# rpl32 – Provisional ortholog of ribosomal protein L32, Xenopus tropicalis

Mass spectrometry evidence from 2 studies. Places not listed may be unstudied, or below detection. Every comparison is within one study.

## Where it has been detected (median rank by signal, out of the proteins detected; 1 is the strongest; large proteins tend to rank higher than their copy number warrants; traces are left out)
embryo [no. 320 of 1900 (1 study)]
toe tip [no. 570 of 2300 (1 study)]
back skin [no. 710 of 2100 (1 study)]
toe tip with claw [no. 870 of 2100 (1 study)]

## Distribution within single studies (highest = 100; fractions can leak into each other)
toe tip 100, back skin 73, toe tip with claw 48